# Rv1461 (Iron-sulfur cluster assembly SufBD family protein Rv1461) in Mycobacterium tuberculosis

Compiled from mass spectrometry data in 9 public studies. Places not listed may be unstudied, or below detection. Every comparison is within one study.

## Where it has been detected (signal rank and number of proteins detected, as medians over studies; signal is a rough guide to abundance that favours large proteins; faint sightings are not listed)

  cultured cells | no. 980 of 2000 (9 studies, middle half 760 to 1100)

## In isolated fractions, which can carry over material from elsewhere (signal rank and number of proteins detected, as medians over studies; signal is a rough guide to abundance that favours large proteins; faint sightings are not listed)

  cultured cells, culture medium | no. 90 of 780 (1 study)

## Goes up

  DETA/NO (20 h) vs untreated — Mycobacterium tuberculosis H37Rv cultured in Middlebrook 7H9 broth — 4.2-fold (n=3)
  zinc-limited vs zinc-replete medium — Mycobacterium tuberculosis H37Rv cultures in Sauton's medium — 3.2-fold (n=3)